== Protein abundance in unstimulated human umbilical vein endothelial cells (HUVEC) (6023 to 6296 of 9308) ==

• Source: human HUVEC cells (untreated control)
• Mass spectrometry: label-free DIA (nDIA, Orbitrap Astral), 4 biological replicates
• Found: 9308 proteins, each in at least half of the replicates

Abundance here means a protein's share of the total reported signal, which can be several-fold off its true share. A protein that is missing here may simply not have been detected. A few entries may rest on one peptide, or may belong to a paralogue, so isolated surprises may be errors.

Symbol	Protein id	Description	Amount (ppm)	Detected in
APBB1IP	Q7Z5R6	Amyloid beta A4 precursor protein-binding family B member 1-interacting protein	11	4/4
HLA-H	P01893	Putative HLA class I histocompatibility antigen, alpha chain H	11	4/4
SLC20A1	Q8WUM9	Sodium-dependent phosphate transporter 1	11	4/4
TOR3A	Q9H497	Torsin-3A	11	4/4
ZBED1	O96006	E3 SUMO-protein ligase ZBED1	11	4/4
PLXNA4	Q9HCM2	Plexin-A4	11	4/4
MTX3	Q5HYI7	Metaxin-3	11	4/4
SBF2	Q86WG5	Myotubularin-related protein 13	11	4/4
MIF4GD	A9UHW6	MIF4G domain-containing protein	11	4/4
PXDC1	Q5TGL8	PX domain-containing protein 1	11	4/4
PMS1	P54277	PMS1 protein homolog 1	11	4/4
NSD2	O96028	Histone-lysine N-methyltransferase NSD2	11	4/4
FHIP2B	Q86V87	FHF complex subunit HOOK-interacting protein 2B	11	4/4
CCDC9B	Q6ZUT6	Coiled-coil domain-containing protein 9B	11	4/4
PRKCE	Q02156	Protein kinase C epsilon type	11	4/4
ORC5	O43913	Origin recognition complex subunit 5	11	4/4
DHX40	Q8IX18	Probable ATP-dependent RNA helicase DHX40	11	4/4
CSNK1G2	P78368	Casein kinase I isoform gamma-2	11	4/4
ITFG1	Q8TB96	T-cell immunomodulatory protein	11	4/4
TDRD7	Q8NHU6	Tudor domain-containing protein 7	11	4/4
PHKA1	P46020	Phosphorylase b kinase regulatory subunit alpha, skeletal muscle isoform	11	4/4
LRP10	Q7Z4F1	Low-density lipoprotein receptor-related protein 10	11	4/4
MYBPC2	Q14324	Myosin-binding protein C, fast-type	11	4/4
TDG	Q13569	G/T mismatch-specific thymine DNA glycosylase	11	4/4
ZWILCH	Q9H900	Protein zwilch homolog	11	4/4
TMPPE	Q6ZT21	Transmembrane protein with metallophosphoesterase domain	11	4/4
JAK2	O60674	Tyrosine-protein kinase JAK2	11	4/4
IL1RAP	Q9NPH3	Interleukin-1 receptor accessory protein	11	4/4
ZNF148	Q9UQR1	Zinc finger protein 148	11	4/4
GSTCD	Q8NEC7	Glutathione S-transferase C-terminal domain-containing protein	11	4/4
NAA80	Q93015	N-alpha-acetyltransferase 80	11	4/4
PKD2	Q13563	Polycystin-2	11	4/4
NR2C2AP	Q86WQ0	Nuclear receptor 2C2-associated protein	11	4/4
NAP1L5	Q96NT1	Nucleosome assembly protein 1-like 5	11	4/4
ZNF593	O00488	Zinc finger protein 593	11	4/4
CTNNBIP1	Q9NSA3	Beta-catenin-interacting protein 1	11	4/4
MAPK13	O15264	Mitogen-activated protein kinase 13	11	4/4
ARK2N	Q96B23	Protein ARK2N	11	4/4
ARRDC1	Q8N5I2	Arrestin domain-containing protein 1	11	4/4
PDPK1	O15530	3-phosphoinositide-dependent protein kinase 1	11	4/4
MTERF4	Q7Z6M4	Transcription termination factor 4, mitochondrial	11	4/4
FAM171A2	A8MVW0	Protein FAM171A2	11	4/4
CEP97	Q8IW35	Centrosomal protein of 97 kDa	11	4/4
WDR45	Q9Y484	WD repeat domain phosphoinositide-interacting protein 4	11	4/4
ZNF618	Q5T7W0	Zinc finger protein 618	11	4/4
BLOC1S6	Q9UL45	Biogenesis of lysosome-related organelles complex 1 subunit 6	11	4/4
RIOK3	O14730	Serine/threonine-protein kinase RIO3	11	4/4
CCDC88C	Q9P219	Protein Daple	11	4/4
OBSCN	Q5VST9	Obscurin	11	4/4
RNASET2	O00584	Ribonuclease T2	11	4/4
UNC13A	Q9UPW8	Protein unc-13 homolog A	11	4/4
TMEM237	Q96Q45	Transmembrane protein 237	11	4/4
TAF1B	Q53T94	TATA box-binding protein-associated factor RNA polymerase I subunit B	11	4/4
CLN3	Q13286	Battenin	11	4/4
VARS2	Q5ST30	Valine--tRNA ligase, mitochondrial	11	4/4
DCUN1D3	Q8IWE4	DCN1-like protein 3	11	4/4
CPNE8	Q86YQ8	Copine-8	11	4/4
MAZ	P56270	Myc-associated zinc finger protein	11	4/4
SLC6A6	P31641	Sodium- and chloride-dependent taurine transporter	11	4/4
PPP4R3B	Q5MIZ7	Serine/threonine-protein phosphatase 4 regulatory subunit 3B	11	4/4
CCDC91	Q7Z6B0	Coiled-coil domain-containing protein 91	11	4/4
ARHGEF10L	Q9HCE6	Rho guanine nucleotide exchange factor 10-like protein	11	4/4
IBTK	Q9P2D0	Inhibitor of Bruton tyrosine kinase	11	4/4
NFRKB	Q6P4R8	Nuclear factor related to kappa-B-binding protein	11	4/4
RLF	Q13129	Zinc finger protein Rlf	11	4/4
TMEM38B	Q9NVV0	Trimeric intracellular cation channel type B	11	4/4
ANK3	Q12955	Ankyrin-3	11	4/4
CYP3A4	P08684	Cytochrome P450 3A4	11	3/4
SNX33	Q8WV41	Sorting nexin-33	11	4/4
TRPT1	Q86TN4	tRNA 2'-phosphotransferase 1	11	4/4
PMP2	P02689	Myelin P2 protein	11	4/4
RSRC2	Q7L4I2	Arginine/serine-rich coiled-coil protein 2	11	4/4
SETD1A	O15047	Histone-lysine N-methyltransferase SETD1A	11	4/4
MTIF3	Q9H2K0	Translation initiation factor IF-3, mitochondrial	11	4/4
GTF2H1	P32780	General transcription factor IIH subunit 1	11	4/4
PTAR1	Q7Z6K3	Protein prenyltransferase alpha subunit repeat-containing protein 1	11	4/4
IFT20	Q8IY31	Intraflagellar transport protein 20 homolog	11	4/4
AP4B1	Q9Y6B7	AP-4 complex subunit beta-1	11	4/4
TAF4	O00268	Transcription initiation factor TFIID subunit 4	11	4/4
PPCDC	Q96CD2	Phosphopantothenoylcysteine decarboxylase	11	4/4
TYW5	A2RUC4	tRNA wybutosine-synthesizing protein 5	11	4/4
SIDT2	Q8NBJ9	SID1 transmembrane family member 2	11	4/4
ACVRL1	P37023	Activin receptor type-1-like	11	4/4
CBX4	O00257	E3 SUMO-protein ligase CBX4	11	4/4
JUN	P05412	Transcription factor Jun	11	4/4
NOL8	Q76FK4	Nucleolar protein 8	11	4/4
ADARB1	P78563	Double-stranded RNA-specific editase 1	11	4/4
SNX19	Q92543	Sorting nexin-19	11	4/4
L3MBTL3	Q96JM7	Lethal(3)malignant brain tumor-like protein 3	11	4/4
HMGN5	P82970	High mobility group nucleosome-binding domain-containing protein 5	11	4/4
URGCP	Q8TCY9	Up-regulator of cell proliferation	11	4/4
ADAMTSL1	Q8N6G6	ADAMTS-like protein 1	11	4/4
BOK	Q9UMX3	Bcl-2-related ovarian killer protein	11	4/4
HCK	P08631	Tyrosine-protein kinase HCK	11	4/4
ZNF217	O75362	Zinc finger protein 217	11	4/4
WDR54	Q9H977	WD repeat-containing protein 54	11	4/4
CTNNAL1	Q9UBT7	Alpha-catulin	11	4/4
MICOS10	Q5TGZ0	MICOS complex subunit MIC10	11	4/4
ZCCHC17	Q9NP64	Zinc finger CCHC domain-containing protein 17	11	4/4
SIAE	Q9HAT2	Sialate O-acetylesterase	11	4/4
TEAD1	P28347	Transcriptional enhancer factor TEF-1	11	4/4
SIRT6	Q8N6T7	NAD-dependent protein deacylase sirtuin-6	11	4/4
KIF4A	O95239	Chromosome-associated kinesin KIF4A	11	4/4
NSD3	Q9BZ95	Histone-lysine N-methyltransferase NSD3	11	4/4
ZNF830	Q96NB3	Zinc finger protein 830	11	4/4
MAP1LC3A	Q9H492	Microtubule-associated protein 1 light chain 3 alpha	11	4/4
SULF2	Q8IWU5	Extracellular sulfatase Sulf-2	11	4/4
TMEM132A	Q24JP5	Transmembrane protein 132A	11	4/4
LYVE1	Q9Y5Y7	Lymphatic vessel endothelial hyaluronic acid receptor 1	11	4/4
SDR39U1	Q9NRG7	Epimerase family protein SDR39U1	11	4/4
TRMT61A	Q96FX7	tRNA (adenine(58)-N(1))-methyltransferase catalytic subunit TRMT61A	11	4/4
RAC3	P60763	Ras-related C3 botulinum toxin substrate 3	11	4/4
RAMACL	A0A3B3IU46	RNA guanine-N7 methyltransferase-activating subunit-like protein	11	4/4
PDK3	Q15120	[Pyruvate dehydrogenase (acetyl-transferring)] kinase isozyme 3, mitochondrial	11	4/4
APH1A	Q96BI3	Gamma-secretase subunit APH-1A	11	4/4
NCBP2AS2	Q69YL0	Protein NCBP2AS2	11	4/4
OR6Q1	Q8NGQ2	Olfactory receptor 6Q1	11	4/4
TUBGCP6	Q96RT7	Gamma-tubulin complex component 6	11	4/4
MAN2A2	P49641	Alpha-mannosidase 2x	11	4/4
DUS3L	Q96G46	tRNA-dihydrouridine(47) synthase [NAD(P)(+)]-like	11	4/4
AP4E1	Q9UPM8	AP-4 complex subunit epsilon-1	11	4/4
USF2	Q15853	Upstream stimulatory factor 2	11	4/4
MTSS2	Q765P7	Protein MTSS 2	11	4/4
ANKRD36C	Q5JPF3	Ankyrin repeat domain-containing protein 36C	11	4/4
MINDY3	Q9H8M7	Ubiquitin carboxyl-terminal hydrolase MINDY-3	11	4/4
GEMIN7	Q9H840	Gem-associated protein 7	11	4/4
TGFBR2	P37173	TGF-beta receptor type-2	11	4/4
ARL6	Q9H0F7	ADP-ribosylation factor-like protein 6	11	4/4
SYF2	O95926	Pre-mRNA-splicing factor SYF2	11	4/4
NDRG4	Q9ULP0	Protein NDRG4	11	4/4
PLPP1	O14494	Phospholipid phosphatase 1	11	4/4
TPK1	Q9H3S4	Thiamine pyrophosphokinase 1	11	4/4
ARHGAP22	Q7Z5H3	Rho GTPase-activating protein 22	11	4/4
KCNAB2	Q13303	Voltage-gated potassium channel subunit beta-2	11	4/4
LMBR1	Q8WVP7	Limb region 1 protein homolog	11	4/4
BLTP3B	A0JNW5	Bridge-like lipid transfer protein family member 3B	11	4/4
EP300	Q09472	Histone acetyltransferase p300	11	4/4
BLZF1	Q9H2G9	Golgin-45	11	4/4
LPIN2	Q92539	Phosphatidate phosphatase LPIN2	11	4/4
ZNF512B	Q96KM6	Zinc finger protein 512B	11	4/4
NKTR	P30414	NK-tumor recognition protein	11	4/4
PDZD11	Q5EBL8	PDZ domain-containing protein 11	11	4/4
FAP	Q12884	Prolyl endopeptidase FAP	11	4/4
RIOK2	Q9BVS4	Serine/threonine-protein kinase RIO2	11	4/4
PRDM10	Q9NQV6	PR domain zinc finger protein 10	11	4/4
TAF8	Q7Z7C8	Transcription initiation factor TFIID subunit 8	11	4/4
CCNC	P24863	Cyclin-C	11	4/4
PPP1R13B	Q96KQ4	Apoptosis-stimulating of p53 protein 1	11	4/4
HMG20A	Q9NP66	High mobility group protein 20A	11	4/4
RPAP1	Q9BWH6	RNA polymerase II-associated protein 1	11	4/4
ABCB4	P21439	Phosphatidylcholine translocator ABCB4	11	4/4
GNL3L	Q9NVN8	Guanine nucleotide-binding protein-like 3-like protein	11	4/4
PHLDA2	Q53GA4	Pleckstrin homology-like domain family A member 2	11	4/4
MMAA	Q8IVH4	Methylmalonic aciduria type A protein, mitochondrial	11	4/4
SCYL3	Q8IZE3	Protein-associating with the carboxyl-terminal domain of ezrin	11	4/4
LZTR1	Q8N653	Leucine-zipper-like transcriptional regulator 1	11	4/4
MEX3B	Q6ZN04	RNA-binding protein MEX3B	11	4/4
PANK2	Q9BZ23	Pantothenate kinase 2, mitochondrial	11	4/4
MGA	Q8IWI9	MAX gene-associated protein	11	4/4
PAX7	P23759	Paired box protein Pax-7	11	3/4
CIZ1	Q9ULV3	Cip1-interacting zinc finger protein	11	4/4
COX16	Q9P0S2	Cytochrome c oxidase assembly protein COX16 homolog, mitochondrial	11	4/4
OAF	Q86UD1	Out at first protein homolog	11	4/4
NANOS3	P60323	Nanos homolog 3	11	4/4
TSPAN6	O43657	Tetraspanin-6	11	4/4
COQ5	Q5HYK3	2-methoxy-6-polyprenyl-1,4-benzoquinol methylase, mitochondrial	10	4/4
HEXIM1	O94992	Protein HEXIM1	10	4/4
MANSC1	Q9H8J5	MANSC domain-containing protein 1	10	4/4
STEEP1	Q9H5V9	STING ER exit protein	10	4/4
STK4	Q13043	Serine/threonine-protein kinase 4	10	4/4
SH3BP2	P78314	SH3 domain-binding protein 2	10	4/4
PIK3R2	O00459	Phosphatidylinositol 3-kinase regulatory subunit beta	10	4/4
KATNAL1	Q9BW62	Katanin p60 ATPase-containing subunit A-like 1	10	4/4
KHNYN	O15037	Protein KHNYN	10	4/4
CGAS	Q8N884	Cyclic GMP-AMP synthase	10	4/4
BAIAP2L1	Q9UHR4	BAR/IMD domain-containing adapter protein 2-like 1	10	4/4
ATP9B	O43861	Probable phospholipid-transporting ATPase IIB	10	4/4
ANAPC10	Q9UM13	Anaphase-promoting complex subunit 10	10	4/4
NUF2	Q9BZD4	Kinetochore protein Nuf2	10	4/4
ARHGEF40	Q8TER5	Rho guanine nucleotide exchange factor 40	10	4/4
WBP4	O75554	WW domain-binding protein 4	10	4/4
BCAR3	O75815	Breast cancer anti-estrogen resistance protein 3	10	4/4
TAF3	Q5VWG9	Transcription initiation factor TFIID subunit 3	10	4/4
TSPYL5	Q86VY4	Testis-specific Y-encoded-like protein 5	10	4/4
CCNH	P51946	Cyclin-H	10	4/4
ATR	Q13535	Serine/threonine-protein kinase ATR	10	4/4
AP5S1	Q9NUS5	AP-5 complex subunit sigma-1	10	4/4
TBC1D9	Q6ZT07	TBC1 domain family member 9	10	4/4
RYR1	P21817	Ryanodine receptor 1	10	3/4
ZNF106	Q9H2Y7	Zinc finger protein 106	10	4/4
PLA2G4A	P47712	Cytosolic phospholipase A2	10	4/4
CDR2L	Q86X02	Cerebellar degeneration-related protein 2-like	10	4/4
FAM210A	Q96ND0	Protein FAM210A	10	4/4
CNNM4	Q6P4Q7	Metal transporter CNNM4	10	4/4
ZNF292	O60281	Zinc finger protein 292	10	4/4
CRIM1	Q9NZV1	Cysteine-rich motor neuron 1 protein	10	4/4
TMEM68	Q96MH6	DGAT1/2-independent enzyme synthesizing storage lipids	10	4/4
MTCL2	O94964	Microtubule cross-linking factor 2	10	4/4
NSUN5	Q96P11	28S rRNA (cytosine-C(5))-methyltransferase	10	4/4
GNG11	P61952	Guanine nucleotide-binding protein G(I)/G(S)/G(O) subunit gamma-11	10	4/4
TNRC6C	Q9HCJ0	Trinucleotide repeat-containing gene 6C protein	10	4/4
RFX5	P48382	DNA-binding protein RFX5	10	4/4
NUBPL	Q8TB37	Iron-sulfur cluster transfer protein NUBPL	10	4/4
NCKAP5L	Q9HCH0	Nck-associated protein 5-like	10	4/4
ICA1	Q05084	Islet cell autoantigen 1	10	4/4
FAM133A	Q8N9E0	Protein FAM133A	10	4/4
CARD10	Q9BWT7	Caspase recruitment domain-containing protein 10	10	4/4
DHRSX	Q8N5I4	Polyprenol dehydrogenase	10	4/4
NVL	O15381	Nuclear valosin-containing protein-like	10	4/4
TRIT1	Q9H3H1	tRNA dimethylallyltransferase	10	4/4
GUF1	Q8N442	Translation factor GUF1, mitochondrial	10	4/4
SLC9B2	Q86UD5	Sodium/hydrogen exchanger 9B2	10	4/4
RIC1	Q4ADV7	Guanine nucleotide exchange factor subunit RIC1	10	4/4
BMX	P51813	Cytoplasmic tyrosine-protein kinase BMX	10	4/4
FRA10AC1	Q70Z53	Protein FRA10AC1	10	4/4
MT-CO3	P00414	Cytochrome c oxidase subunit 3	10	4/4
ENTPD1	P49961	Ectonucleoside triphosphate diphosphohydrolase 1	10	4/4
ISG20L2	Q9H9L3	Interferon-stimulated 20 kDa exonuclease-like 2	10	4/4
RABL2A	Q9UBK7	Rab-like protein 2A	10	4/4
SYNC	Q9H7C4	Syncoilin	10	4/4
HABP2	Q14520	Factor VII-activating protease	10	4/4
MSMO1	Q15800	Methylsterol monooxygenase 1	10	4/4
GINS4	Q9BRT9	DNA replication complex GINS protein SLD5	10	4/4
MIB1	Q86YT6	E3 ubiquitin-protein ligase MIB1	10	4/4
USP6NL	Q92738	USP6 N-terminal-like protein	10	4/4
LIPG	Q9Y5X9	Endothelial lipase	10	4/4
GTPBP2	Q9BX10	GTP-binding protein 2	10	4/4
KLHL22	Q53GT1	Kelch-like protein 22	10	4/4
WRN	Q14191	Bifunctional 3'-5' exonuclease/ATP-dependent helicase WRN	10	4/4
TMEM222	Q9H0R3	Transmembrane protein 222	10	4/4
NCAPG2	Q86XI2	Condensin-2 complex subunit G2	10	4/4
CBX8	Q9HC52	Chromobox protein homolog 8	10	4/4
EXTL3	O43909	Exostosin-like 3	10	4/4
ROBO1	Q9Y6N7	Roundabout homolog 1	10	4/4
TRUB2	O95900	Pseudouridylate synthase TRUB2, mitochondrial	10	4/4
LMBRD1	Q9NUN5	Lysosomal cobalamin transport escort protein LMBD1	10	4/4
STAB1	Q9NY15	Stabilin-1	10	4/4
CDC20	Q12834	Cell division cycle protein 20 homolog	10	4/4
TSEN54	Q7Z6J9	tRNA-splicing endonuclease subunit Sen54	10	4/4
DMAC1	Q96GE9	Distal membrane-arm assembly complex protein 1	10	4/4
KIFC1	Q9BW19	Kinesin-like protein KIFC1	10	4/4
R3HCC1	Q9Y3T6	R3H and coiled-coil domain-containing protein 1	10	4/4
RECQL5	O94762	ATP-dependent DNA helicase Q5	10	4/4
TREX1	Q9NSU2	Three-prime repair exonuclease 1	10	4/4
SAMSN1	Q9NSI8	SAM domain-containing protein SAMSN-1	10	4/4
WASF3	Q9UPY6	Actin-binding protein WASF3	10	4/4
MANSC4	A6NHS7	MANSC domain-containing protein 4	10	4/4
PIK3IP1	Q96FE7	Phosphoinositide-3-kinase-interacting protein 1	10	4/4
CLSTN1	O94985	Calsyntenin-1	10	4/4
AUH	Q13825	Methylglutaconyl-CoA hydratase, mitochondrial	10	4/4
ARFRP1	Q13795	ADP-ribosylation factor-related protein 1	10	4/4
PKIG	Q9Y2B9	cAMP-dependent protein kinase inhibitor gamma	10	4/4
NDUFAF1	Q9Y375	Complex I intermediate-associated protein 30, mitochondrial	10	4/4
CIT	O14578	Citron Rho-interacting kinase	10	4/4
MANEA	Q5SRI9	Glycoprotein endo-alpha-1,2-mannosidase	10	4/4
TMEM187	Q14656	Transmembrane protein 187	10	3/4
RAB1C	Q92928	Putative Ras-related protein Rab-1C	10	4/4
PTPRM	P28827	Receptor-type tyrosine-protein phosphatase mu	10	4/4
FER	P16591	Tyrosine-protein kinase Fer	10	4/4
CASP2	P42575	Caspase-2	10	4/4
ACTR8	Q9H981	Actin-related protein 8	10	4/4
UCK1	Q9HA47	Uridine-cytidine kinase 1	10	4/4
SHE	Q5VZ18	SH2 domain-containing adapter protein E	10	4/4
LRRC1	Q9BTT6	Leucine-rich repeat-containing protein 1	10	4/4
EXT1	Q16394	Exostosin-1	10	4/4
IQGAP2	Q13576	Ras GTPase-activating-like protein IQGAP2	10	4/4
RAB30	Q15771	Ras-related protein Rab-30	10	4/4
SESTD1	Q86VW0	SEC14 domain and spectrin repeat-containing protein 1	10	4/4
PPIP5K1	Q6PFW1	Inositol hexakisphosphate and diphosphoinositol-pentakisphosphate kinase 1	10	4/4
CRTC2	Q53ET0	CREB-regulated transcription coactivator 2	10	4/4
CCDC167	Q9P0B6	Coiled-coil domain-containing protein 167	10	4/4
PANX1	Q96RD7	Pannexin-1	10	4/4
TNFRSF1B	P20333	Tumor necrosis factor receptor superfamily member 1B	10	4/4
TSR3	Q9UJK0	18S rRNA aminocarboxypropyltransferase	10	4/4